== Plasma polar metabolites in young versus adult male C57BL/6 mice on chow ==

Male C57BL/6 mice fed the same standard chow were compared at 8 to 12 weeks and at 24 to 28 weeks of age. Plasma was collected after a four-hour fast at three times of day. Polar metabolites from an automated liquid-liquid extraction were measured by negative-ion LC-MS.

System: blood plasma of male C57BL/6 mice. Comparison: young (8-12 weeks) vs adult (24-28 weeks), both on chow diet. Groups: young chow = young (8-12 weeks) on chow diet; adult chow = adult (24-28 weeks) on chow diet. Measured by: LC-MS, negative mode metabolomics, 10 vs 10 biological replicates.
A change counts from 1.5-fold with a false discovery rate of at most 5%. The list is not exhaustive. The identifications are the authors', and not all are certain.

Of 108 compounds tested, 1 was higher and none lower in “young chow” than in “adult chow”.

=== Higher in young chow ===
4-Hydroxycinnamic acid | 13-fold, 10/10 agree, q=7e-11

4-Hydroxycinnamic acid (p-coumaric acid) is much higher in young mice. It is a plant phenolic taken in with chow and also produced by gut bacteria. A difference in gut microbiota or cage environment between the separately housed age cohorts may therefore contribute as much as age itself.